Drosophila melanogaster TppII (Tripeptidyl-peptidase 2)

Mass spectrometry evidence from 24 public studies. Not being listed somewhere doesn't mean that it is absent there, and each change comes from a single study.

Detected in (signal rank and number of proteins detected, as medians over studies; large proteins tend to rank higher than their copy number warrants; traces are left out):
S2R+ cells: no. 54 of 4200 (1 study)
embryo: no. 89 of 1600 (1 study)
preblastoderm embryo extract: no. 120 of 2500 (1 study)
testis: no. 340 of 5700 (1 study)
S2 cells (Drosophila melanogaster with Cricket paralysis virus): no. 180 of 1400 (1 study)
S2 cells: no. 200 of 1400 (1 study)
head: no. 480 of 4600 (4 studies, 110 to 1000)
prepupa: no. 590 of 6900 (1 study)
larva: no. 650 of 5100 (2 studies, 610 to 700)
midgut: no. 350 of 1400 (3 studies, 200 to 400)
flight muscle: no. 450 of 2200 (1 study)
male accessory gland: no. 420 of 1500 (1 study)
whole body: no. 620 of 3100 (3 studies, 120 to 1100)
trachea: no. 310 of 700 (1 study)
female reproductive tract: no. 860 of 1700 (1 study)

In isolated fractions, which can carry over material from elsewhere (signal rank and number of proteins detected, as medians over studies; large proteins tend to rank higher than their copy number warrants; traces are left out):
brain, mitochondria: no. 190 of 2000 (1 study)
ovarian somatic cells, chromatin: no. 170 of 690 (1 study)
L2-4 cells, cytoplasm: no. 460 of 3300 (1 study)
L2-4 cells, soluble nuclear extract: no. 720 of 3800 (1 study)
L2-4 cells, membranes: no. 740 of 3900 (1 study)
L2-4 cells, chromatin: no. 900 of 3400 (1 study)
embryo, nucleus: no. 1000 of 3600 (1 study)
S2 cells, lipid droplets: no. 1200 of 4100 (1 study)

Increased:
P. entomophila infection (16 h) vs uninfected, in dissected guts of adult female Drosophila melanogaster: 1.7× (n=5)